Zebrafish larvae treated with the MNK2-binding compound CID661578 versus DMSO: positive-mode HILIC metabolomics

CID661578 is a small molecule that boosts pancreatic beta-cell regeneration in zebrafish. It binds the kinase MNK2 and stops it from binding the translation initiation factor eIF4G, which raises cap-dependent protein synthesis. Wild-type larvae were exposed to 10 µM compound or DMSO in their water from 4 to 5 days post-fertilization. Pools of ten whole larvae were then extracted with methanol and analysed by HILIC Orbitrap LC-MS in positive ion mode.

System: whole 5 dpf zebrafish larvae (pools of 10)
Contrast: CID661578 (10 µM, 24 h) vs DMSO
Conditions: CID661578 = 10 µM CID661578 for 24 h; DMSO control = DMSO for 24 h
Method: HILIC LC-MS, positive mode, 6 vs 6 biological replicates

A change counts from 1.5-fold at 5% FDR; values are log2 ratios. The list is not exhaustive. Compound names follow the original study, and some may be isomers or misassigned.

Of 122 compounds tested, 15 were higher and 19 lower in “CID661578” than in “DMSO control”.

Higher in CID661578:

| compound | log2 ratio |
| --- | --- |
| Xanthosine | +2.0 |
| Thymine or Imidazoleacetic acid | +1.9 |
| Lysyl-proline | +1.4 |
| beta-Carboline | +1.3 |
| CAR 3:0 | +1.1 |
| N6,N6,N6-Trimethyllysine | +1.0 |
| Phenylalanine | +1.0 |
| 2'-Deoxycytidine | +1.0 |
| Kynurenine or Formyl-5-hydroxykynurenamine | +1.0 |
| Cytosine | +0.9 |
| Biotin | +0.9 |
| Phosphodimethylethanolamine | +0.7 |
| Succinylcarnitine | +0.7 |
| Serine | +0.6 |
| N-Methylethanolamine phosphate | +0.6 |

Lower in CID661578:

| molecule | log2 ratio |
| --- | --- |
| Cysteinylglycine | -3.7 |
| Anthranilic acid | -1.7 |
| Phenethylamine | -1.6 |
| N-Acetyl-3-aminopropanal or Proline | -1.4 |
| Glutarylcarnitine | -1.2 |
| Glutathione | -1.1 |
| Methylimidazoleacetic acid | -1.0 |
| D-Alanyl-D-alanine | -0.9 |
| Creatinine | -0.9 |
| CAR 10:1 | -0.9 |
| Mevalonic acid | -0.9 |
| 2-Deoxyribose | -0.9 |
| Glutamine | -0.9 |
| 3-Ureidoisobutyric acid or Glycylsarcosine | -0.9 |
| CAR 8:0 | -0.8 |
| Ureidopropionic acid or Glycylglycine | -0.7 |
| Asparagine | -0.7 |
| CAR 10:0 | -0.7 |
| CAR 8:1 | -0.6 |

Several non-essential amino acids, including glutamine and asparagine, are lower after treatment. This is in line with the idea that increased protein synthesis draws on free amino acid pools. Glutathione and cysteinylglycine fall as well, as do medium-chain acylcarnitines (C8 and C10), while propionylcarnitine rises about twofold.